ZEAMMB73_Zm00001d008387 (40S ribosomal protein S5) in Zea mays [B6SHZ1]

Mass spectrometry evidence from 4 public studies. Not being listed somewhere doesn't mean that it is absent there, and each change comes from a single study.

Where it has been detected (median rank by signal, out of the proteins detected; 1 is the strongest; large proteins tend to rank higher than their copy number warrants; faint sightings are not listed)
leaf (Zea mays with Bipolaris maydis); #340 of 680 (1 study)
root; #520 of 960 (1 study)
embryo; #1000 of 1700 (1 study)
callus; #970 of 1400 (1 study)

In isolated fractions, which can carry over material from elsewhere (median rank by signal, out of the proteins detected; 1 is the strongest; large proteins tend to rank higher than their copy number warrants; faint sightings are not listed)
leaf, depleted of abundant proteins; #330 of 2100 (1 study)